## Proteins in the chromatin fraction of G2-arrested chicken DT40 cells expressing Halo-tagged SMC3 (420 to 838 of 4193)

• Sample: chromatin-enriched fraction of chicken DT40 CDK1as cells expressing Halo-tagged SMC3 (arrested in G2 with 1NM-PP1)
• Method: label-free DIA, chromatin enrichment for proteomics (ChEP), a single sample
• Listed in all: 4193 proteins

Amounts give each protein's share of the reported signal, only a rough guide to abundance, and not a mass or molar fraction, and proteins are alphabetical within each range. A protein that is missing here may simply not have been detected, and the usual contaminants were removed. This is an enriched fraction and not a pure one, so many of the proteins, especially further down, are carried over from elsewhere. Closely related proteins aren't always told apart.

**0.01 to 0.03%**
exodeoxyribonuclease III (A0A8V0WZG9); Eukaryotic translation initiation factor 3 subunit C N-terminal domain-containing protein (A0A8V0X7S3); RNA-directed DNA polymerase (A0A8V0XUB8); Histone H2A (A0A8V0YLZ9); Histone H2A (A0A8V0YVZ5); RRM domain-containing protein (A0A8V0Z6I0); Nuclear pore complex protein Nup93 (A0A8V0ZNS2); Dolichyl-diphosphooligosaccharide--protein glycosyltransferase subunit 1 (A0A8V1AFT8); Alanine--tRNA ligase (AARS1); Protein AATF (AATF); ATP binding cassette subfamily F member 2 (ABCF2); BRCA1-A complex subunit Abraxas 1 (ABRAXAS1); Low molecular weight phosphotyrosine protein phosphatase (ACP1); AT-hook containing transcription factor 1 (AHCTF1); Aldo-keto reductase family 1 member A1 (AKR1A1); Fructose-bisphosphate aldolase (ALDOC); Anillin actin binding protein (ANLN); Acidic leucine-rich nuclear phosphoprotein 32 family member B (ANP32B); Acidic leucine-rich nuclear phosphoprotein 32 family member E (ANP32E); Annexin (ANXA6); Apoptosis inhibitor 5 (API5).
AT-rich interactive domain-containing protein 3 (ARID3A); Assembly factor for spindle microtubules (ASPM); Ubiquitin-like-conjugating enzyme ATG3 (ATG3); ATP synthase subunit beta (ATP5B); Aurora kinase (AURKB); Bromodomain adjacent to zinc finger domain 1A (BAZ1A); Bromodomain adjacent to zinc finger domain 1B (BAZ1B); Bromodomain adjacent to zinc finger domain 2A (BAZ2A); BCL2 associated transcription factor 1 (BCLAF1); BCL6 corepressor (BCOR); RecQ-like DNA helicase BLM (BLM); B-cell linker protein (BLNK); Bromodomain-containing protein 4 (BRD4); Bromodomain-containing protein 9 (BRD9); Tyrosine-protein kinase (BTK); BUD13 homolog (BUD13); Bystin like (BYSL); eIF5-mimic protein 2 (BZW1); Chromosome 1 open reading frame 131 (C1orf131); tRNA selenocysteine-associated protein 1 (C2H6orf52); Calmodulin (CALM).
Capping actin protein, gelsolin like (CAPG); Calpain-1 catalytic subunit (CAPN1); Chromobox 5 (CBX5); Uncharacterized protein (CCDC137); G2/mitotic-specific cyclin-B2 (CCNB2); Cell division cycle 20 (CDC20); Hsp90 co-chaperone Cdc37 (CDC37); Cell division cycle 40 (CDC40); Parafibromin (CDC73); Uncharacterized protein (CDCA2); Cell division cycle associated 7 (CDCA7); Cyclin-dependent kinase 2 (CDK2); CCAAT/enhancer binding protein zeta (CEBPZ); CUGBP Elav-like family member 2 (CELF2); DNA helicase (CHD2); Serine/threonine-protein kinase Chk1 (CHEK1); Calcium homeostasis endoplasmic reticulum protein (CHERP); Chromatin target of PRMT1 (CHTOP); CDKN1A interacting zinc finger protein 1 (CIZ1); Methylosome subunit pICln (CLNS1A); Clathrin heavy chain (CLTC).
Coatomer subunit alpha (COPA); Coatomer subunit beta' (COPB2); Coronin (CORO1C); Cleavage and polyadenylation specific factor 3 (CPSF3); Cysteine rich protein 1 (CRIP1); Crooked neck pre-mRNA splicing factor 1 (CRNKL1); Exportin-2 (CSE1L); Tyrosine-protein kinase (CSK); Casein kinase II subunit alpha (CSNK2A1); C-terminal binding protein 1 (CTBP1); Transcriptional repressor CTCF (CTCF); CTD small phosphatase-like protein 2 (CTDSPL2); Catenin beta like 1 (CTNNBL1); Cullin 1 (CUL1); Aspartate--tRNA ligase, cytoplasmic (DARS); ATP-dependent RNA helicase (DDX1); Probable ATP-dependent RNA helicase DDX10 (DDX10); ATP-dependent RNA helicase (DDX31); RNA helicase (DDX41); RNA helicase (DDX42); RNA helicase (DDX54).
ATP-dependent RNA helicase DHX30 (DHX30); RNA helicase (DHX33); RNA helicase (DHX36); RNA helicase (DHX8); Death inducer-obliterator 1 (DIDO1); DnaJ heat shock protein family (Hsp40) member A2 (DNAJA2); DnaJ heat shock protein family (Hsp40) member A4 (DNAJA4); DnaJ heat shock protein family (Hsp40) member B1 (DNAJB1); Dynein cytoplasmic 1 heavy chain 1 (DYNC1H1); Polycomb protein EED (EED); Elongation factor like GTPase 1 (EFL1); Eukaryotic translation initiation factor 2 subunit 2 (EIF2B); Eukaryotic translation initiation factor 2 subunit 1 (EIF2S1); protein-synthesizing GTPase (EIF2S3); Eukaryotic translation initiation factor 3 subunit A (EIF3A); Eukaryotic translation initiation factor 3 subunit D (EIF3D); Eukaryotic translation initiation factor 4B (EIF4B); Eukaryotic translation initiation factor 4 gamma 2 (EIF4G2); Zinc phosphodiesterase ELAC protein 2 (ELAC2); E1A binding protein p400 (EP400); Enhancer of rudimentary homolog (ERH).
ESF1 nucleolar pre-rRNA processing protein homolog (ESF1); EWS RNA binding protein 1 (EWSR1); Exosome component 10 (EXOSC10); Family with sequence similarity 107 member B (FAM107B); Pre-mRNA processing factor 39 (FAM179B); Family with sequence similarity 32 member A (FAM32A); Protein FAM76A (FAM76A); Fatty acid synthase (FASN); Farnesyl pyrophosphate synthase (FDPS); Pre-mRNA 3'-end-processing factor FIP1 (FIP1L1); Fli-1 proto-onco, ETS transcription factor (FLI1); Protein FRG1 (FRG1BP); Galactokinase 1 (GALK1); Galactokinase 2 (GALK2); GCN1 activator of EIF2AK4 (GCN1); Rab GDP dissociation inhibitor (GDI1); Glutaredoxin 3 (GLRX3); Cytokine-like nuclear factor N-PAC (GLYR1); Guanine nucleotide-binding protein-like 3 (GNL3); G-patch domain containing 1 (GPATCH1); G protein pathway suppressor 2 (GPS2).
Glycogen synthase kinase-3 beta (GSK3A); Transcription initiation factor IIB (GTF2B); Ral transcription factor IIH subunit 1 (GTF2H1); Host cell factor C2 (HCFC2); Hepatoma-derived growth factor-related protein 2 (HDGFRP2); HEAT repeat-containing protein 1 (HEATR1); Protein HGH1 homolog (HGH1); Non-histone chromosomal protein HMG-14B (HMG14); Hydroxymethylglutaryl-CoA synthase (HMGCS1); Heteroous nuclear ribonucleoprotein D (HNRNPD); Heat shock protein 90 alpha family class B member 1 (HSP90AB1); Endoplasmic reticulum chaperone BiP (HSPA5); Isocitrate dehydrogenase (IDH2); isopentenyl-diphosphate Delta-isomerase (IDI2); Insulin-like growth factor 2 mRNA-binding protein 3 (IGF2BP3); Integrator complex subunit 2 (INTS2); Integrator complex subunit 5 (INTS5); Integrin beta (ITGB1); Voltage-gated potassium channel subunit beta-2 (KCNAB2); Lysine demethylase 2A (KDM2A); Lysine-specific demethylase 3A (KDM3A).
Lysine-specific demethylase 5B (KDM5B); Kinesin motor domain-containing protein (KIF16B); Kinesin-like protein (KIF23); Kinesin-like protein (KIF2C); Histone-lysine N-methyltransferase (KMT2A); scaffold 1 isoform X1 (KNL1); Keratin, type II cytoskeletal 8 (KRT8); La-related protein 7 (LARP7); L-lactate dehydrogenase (LDHA); LEM domain nuclear envelope protein 2 (LEMD2); LEM domain containing 3 (LEMD3); RNA polymerase-associated protein LEO1 (LEO1); DNA ligase (LIG3); Lin-54 DREAM MuvB core complex component (LIN54); Neuroguidin (LOC100857859); Large ribosomal subunit protein uL22 (LOC107049046); G protein nucleolar 3 like (LOC107049485); Purine rich element binding protein B (LOC107049543); Vav guanine nucleotide exchange factor 1 (LOC107050724); Ribonucleoprotein, PTB binding 1 (LOC107050992); glyceraldehyde-3-phosphate dehydrogenase (phosphorylating) (LOC107051217).
FERM domain containing kindlin 3 (LOC107051471); Mitogen-activated protein kinase kinase kinase kinase 1 (LOC107055388); IF rod domain-containing protein (LOC420039); Uncharacterized protein (LOC424740); Transitional endoplasmic reticulum ATPase (LOC430766); LUC7 like 3 pre-mRNA splicing factor (LUC7L3); Ly1 antibody reactive (LYAR); Microtubule actin crosslinking factor 1 (MACF1); Mitotic arrest deficient 1 like 1 (MAD1L1); mitogen-activated protein kinase kinase (MAP2K3); S-adenosylmethionine synthase (MAT2L2); Mini-chromosome maintenance complex-binding protein (MCMBP); Microspherule protein 1 (MCRS1); Mediator complex subunit 12 (MED12); Mediator of RNA polymerase II transcription subunit 20 (MED20); Methionine aminopeptidase 1 (METAP1); RNA N(6)-adenosine-methyltransferase METTL16 (METTL16); Microfibrillar associated protein 1 (MFAP1); MAX dimerization protein MGA (MGA); DNA mismatch repair protein MLH1 (MLH1); Adenylyltransferase and sulfurtransferase MOCS3 (MOCS3).
U3 small nucleolar ribonucleoprotein protein MPP10 (MPHOSPH10); M-phase phosphoprotein 6 (MPHOSPH6); Moesin (MSN); Metastasis associated 1 (MTA1); C-1-tetrahydrofolate synthase, cytoplasmic (MTHFD1); Myosin-9 (MYH9); NADB-LER2 (NADB-LER2); Nuclear autoantigenic sperm protein (NASP); Non-SMC condensin I complex subunit G (NCAPG); Nuclear cap-binding protein subunit 1 (NCBP1); Nuclear receptor coactivator 5 (NCOA5); Nuclear receptor corepressor 1 (NCOR1); Nei like DNA glycosylase 1 (NEIL1); 60S ribosome subunit biogenesis protein NIP7 homolog (NIP7); NFKB repressing factor (NKRF); Notchless protein homolog 1 (NLE1); Nucleolar complex protein 2 homolog (NOC2L); Nucleolar complex associated 4 homolog (NOC4L); Nucleolar protein 8 (NOL8); NOP14 nucleolar protein (NOP14); Nucleolar protein 16 (NOP16).
Nuclear protein, coactivator of histone transcription (NPAT); Ribosome biogenesis protein NSA2 homolog (NSA2); tRNA (cytosine(34)-C(5))-methyltransferase (NSUN2); Tudor-interacting repair regulator protein (NUDT16L1); Nuclear mitotic apparatus protein 1 (NUMA1); Nuclear pore complex protein (NUP107); Nucleoporin 155 (NUP155); Nucleoporin 50 (NUP50); Nuclear pore complex protein Nup85 (NUP85); Nucleoporin 88 (NUP88); Nucleoside diphosphate kinase (O57535); Prolyl 3-hydroxylase OGFOD1 (OGFOD1); UDP-N-acetylglucosamine--peptide N-acetylglucosaminyltransferase 110 kDa subunit (OGT); Obg-like ATPase 1 (OLA1); ubiquitinyl hydrolase 1 (OTUB1); Histone H1 (P09987); Proliferation-associated 2G4 (PA2G4); PAK1 interacting protein 1 (PAK1IP1); PDZ binding kinase (PBK); PBX homeobox 1 (PBX1A); Programmed cell death protein 4 (PDCD4).
Protein disulfide-isomerase A3 (PDIA3); Protein disulfide-isomerase A6 (PDIA6); PDS5 cohesin associated factor B (PDS5B); Pellino E3 ubiquitin protein ligase family member 3 (PELI3); Profilin (PFN2); 6-phosphogluconate dehydrogenase, decarboxylating (PGD); Phosphoglycerate kinase (PGK2); PHD finger protein 10 (PHF10); PHD finger protein 14 (PHF14); PHD finger protein 3 (PHF3); PHD finger protein 5A (PHF5A); Pleckstrin homology domain interacting protein (PHIP); Peptidyl-prolyl cis-trans isomerase (PIN1); Plasminogen (PLG); DNA polymerase alpha subunit B (POLA2); DNA polymerase (POLB); DNA polymerase delta subunit 3 (POLD3); DNA-directed RNA polymerase subunit (POLR1A); DNA-directed RNA polymerase subunit beta (POLR1B); DNA-directed RNA polymerases I and III subunit RPAC1 (POLR1C); DNA-directed RNA polymerase subunit beta (POLR2B).
Inorganic pyrophosphatase (PPA1); Peptidyl-prolyl cis-trans isomerase E (PPIE); Peptidyl-prolyl cis-trans isomerase (PPIL1); Protein phosphatase 1G (PPM1G); Protein phosphatase 2 regulatory subunit B'gamma (PPP2R5C); peptidylprolyl isomerase (PPWD1); Protein regulator of cytokinesis 1 (PRC1); Phosphatidylinositol-3,4,5-trisphosphate dependent Rac exchange factor 1 (PREX1); DNA primase (PRIM1); DNA primase large subunit (PRIM2); U4/U6 small nuclear ribonucleoprotein Prp3 (PRPF3); Pre-mRNA-splicing factor 38B (PRPF38B); Pre-mRNA processing factor 40 homolog A (PRPF40A); Ribose-phosphate pyrophosphokinase 1 (PRPS1L1); Proteasome subunit alpha type (PSMA7); 26S proteasome regulatory subunit 7 (PSMC2); Proteasome 26S subunit, ATPase 3 (PSMC3); 26S proteasome non-ATPase regulatory subunit 2 (PSMD2); 26S proteasome non-ATPase regulatory subunit 5 (PSMD5); Proteasome activator complex subunit 3 (PSME3); Pseudouridine synthase 1 (PUS1).
Pseudouridine synthase 3 (PUS3); Pseudouridine synthase 7 (PUS7); KH domain-containing RNA-binding protein QKI (QKI); Rac GTPase activating protein 1 (RACGAP1); RAD21 cohesin complex component (RAD21); RAD54 homolog B (S. cerevisiae) (RAD54B); RAN binding protein 3 (RANBP3); Ran GTPase activating protein 1 (RANGAP1); RAS protein activator like 3 (RASAL3); RB binding protein 6, ubiquitin ligase (RBBP6); RNA binding motif protein 10 (RBM10); RNA binding motif protein 15 (RBM15); RNA binding motif protein 19 (RBM19); RNA binding motif protein 26 (RBM26); RNA binding motif protein 27 (RBM27); RNA binding motif protein 34 (RBM34); RNA binding motif protein 45 (RBM45); Recombination signal binding protein for immunoglobulin kappa J region (RBPJ); RCSD domain containing 1 (RCSD1); RNA exonuclease 4 (REXO4); Replication factor C subunit 2 (RFC2).
Replication factor C subunit 3 (RFC3); Replication factor C subunit 5 (RFC5); Telomere-associated protein RIF1 (RIF1); mRNA (guanine-N(7))-methyltransferase (RNMT); RNA binding protein with serine rich domain 1 (RNPS1); Rho-associated protein kinase (ROCK1); Ribosome production factor 2 homolog (RPF2); Large ribosomal subunit protein eL14 (RPL14); Ribosomal protein L15 (RPL15); 60S ribosomal protein L18a (RPL18A); 60S ribosomal protein L21 (RPL21); Large ribosomal subunit protein eL24 (RPL24); Large ribosomal subunit protein uL24 (RPL26L1); 60S ribosomal protein L32 (RPL32); Large ribosomal subunit protein eL34 (RPL34); Large ribosomal subunit protein eL8 (RPL7A); Large ribosomal subunit protein uL6 (RPL9); Regulation of nuclear pre-mRNA domain containing 2 (RPRD2); Small ribosomal subunit protein uS15 (RPS13); Small ribosomal subunit protein uS8 (RPS15A); Small ribosomal subunit protein eS17 (RPS17).
Small ribosomal subunit protein uS5 (RPS2); 40S ribosomal protein S26 (RPS26); Small ribosomal subunit protein eS4 (RPS4); Small ribosomal subunit protein eS6 (RPS6); 40S ribosomal protein S7 (RPS7); Small ribosomal subunit protein uS2 (RPSA); RRP15-like protein (RRP15); Ribosomal RNA processing 7 homolog A (RRP7A); Ribosomal RNA processing 9, U3 small nucleolar RNA binding protein (RRP9); Remodeling and spacing factor 1 (RSF1); RNA-splicing ligase RtcB homolog (RTCB); SUMO1 activating enzyme subunit 1 (SAE1); Deoxynucleoside triphosphate triphosphohydrolase SAMHD1 (SAMHD1); Sin3A associated protein 130 (SAP130); SAP domain containing ribonucleoprotein (SARNP); Spliceosome associated factor 3, U4/U6 recycling protein (SART3); Spindle assembly abnormal protein 6 homolog (SASS6); SR-related CTD associated factor 4 (SCAF4); N-terminal kinase-like protein (SCYL1); Protein SDA1 (SDAD1); Protein transport protein Sec31A (SEC31A).
SEH1 like nucleoporin (SEH1L); SUMO specific peptidase 6 (SENP6); Serpin family F member 1 (SERPINF1); Splicing factor 3a subunit 2 (SF3A2); Splicing factor 3b subunit 6 (SF3B6); SIN3 transcription regulator family member A (SIN3A); SIVA1 apoptosis inducing factor (SIVA1); ADP/ATP translocase (SLC25A4); ADP/ATP translocase (SLC25A5); SAFB like transcription modulator (SLTM); SWI/SNF related, matrix associated, actin dependent regulator of chromatin, subfamily a, member 1 (SMARCA1); SWI/SNF related, matrix associated, actin dependent regulator of chromatin, subfamily a, member 4 (SMARCA4); SWI/SNF-related matrix-associated actin-dependent regulator of chromatin subfamily A-like protein 1 (SMARCAL1); SWI/SNF-related matrix-associated actin-dependent regulator of chromatin subfamily B member 1 (SMARCB1); SWI/SNF related, matrix associated, actin dependent regulator of chromatin subfamily c member 2 (SMARCC2); SWI/SNF related, matrix associated, actin dependent regulator of chromatin, subfamily e, member 1 (SMARCE1); Structural maintenance of chromosomes protein (SMC2); Structural maintenance of chromosomes protein (SMC4); Structural maintenance of chromosomes 6 (SMC6); WD40 repeat-containing protein SMU1 (SMU1); Small nuclear ribonucleoprotein U5 subunit 40 (SNRNP40).
Small nuclear ribonucleoprotein A' (SNRPA1); Small nuclear ribonucleoprotein polypeptide B2 (SNRPB2); Small nuclear ribonucleoprotein Sm D2 (SNRPD2); Spen family transcriptional repressor (SPEN); SPOUT domain containing methyltransferase 1 (SPOUT1); Protein SPT2 homolog (SPTY2D1); S1 RNA binding domain 1 (SRBD1); Serine and arginine rich splicing factor 11 (SRSF11); Serine and arginine rich splicing factor 7 like (SRSF7L); Cohesin subunit SA (STAG2); Signal transducer and activator of transcription (STAT5A); Stathmin (STMN1); Surfeit 2 (SURF2); SUZ12 polycomb repressive complex 2 subunit (SUZ12); Tyrosine-protein kinase SYK (SYK); Synaptotagmin binding cytoplasmic RNA interacting protein (SYNCRIP); TATA-box binding protein associated factor 15 (TAF15); Elongin-A (TCEB3); Transcription factor 12 (TCF12); THO complex subunit 2 (THOC2); THO complex subunit 5 homolog (THOC5).
RRM domain-containing protein (TIAL1); Timeless circadian regulator (TIMELESS); Transmembrane protein 156 (TMEM156); Tropomyosin 3 (TPM3); Tripartite motif containing 28 (TRIM28); Tripartite motif containing 33 (TRIM33); Tubulin tyrosine ligase like 12 (TTLL12); Elongation factor Tu, mitochondrial (TUFM); Ubiquitin-conjugating enzyme E2 C (UBE2U); Ubiquitination factor E4B (UBE4B); Upstream binding transcription factor (UBTF); Unc-45 myosin chaperone A (UNC45A); Ubiquitin carboxyl-terminal hydrolase 7 (USP7); U3 small nucleolar RNA-associated protein 14 homolog A (UTP14A); UTP23 small subunit processome component (UTP23); UTP4 small subunit processome component (UTP4); UTP6, small subunit processome component (UTP6); vesicle-fusing ATPase (VPS4A); Vitronectin (VTN); WD repeat and HMG-box DNA binding protein 1 (WDHD1); WD repeat domain 3 (WDR3).
WD repeat domain 36 (WDR36); WD repeat domain 43 (WDR43); WD repeat domain 5B (WDR5B); Nuclear receptor binding SET domain protein 2 (WHSC1); C2H2-type domain-containing protein (WIZ); WRN helicase interacting protein 1 (WRNIP1); Pre-mRNA-splicing regulator WTAP (WTAP); Exportin 5 (XPO5); 5'-3' exoribonuclease 2 (XRN2); YTH domain-containing family protein (YTHDC1); 14-3-3 protein theta (YWHAQ); 14-3-3 protein zeta (YWHAZ); Zinc finger CCCH domain-containing protein 11A (ZC3H11A); Zinc finger CCCH-type containing 13 (ZC3H13); Zinc finger MYND-type containing 8 (ZMYND8); Zinc finger protein 106 (ZNF106); Zinc finger protein 512 (ZNF512); Zinc finger protein 516 (ZNF516); Zinc finger protein 687 (ZNF687); Zinc finger Ran-binding domain-containing protein 2 (ZRANB2).